## SARS2 – serine--tRNA ligase, Macaca fascicularis [A0A2K5V9Y5]

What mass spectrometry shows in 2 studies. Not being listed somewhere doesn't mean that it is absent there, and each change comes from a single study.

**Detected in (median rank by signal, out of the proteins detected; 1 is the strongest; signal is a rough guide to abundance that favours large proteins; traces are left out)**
cerebral cortex	no. 2100 of 5300 (1 study)
spinal cord	no. 2100 of 5200 (1 study)

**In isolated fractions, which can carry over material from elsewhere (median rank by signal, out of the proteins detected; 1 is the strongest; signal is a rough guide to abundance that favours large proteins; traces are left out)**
cerebral cortex, synaptosomes	no. 1600 of 7900 (1 study)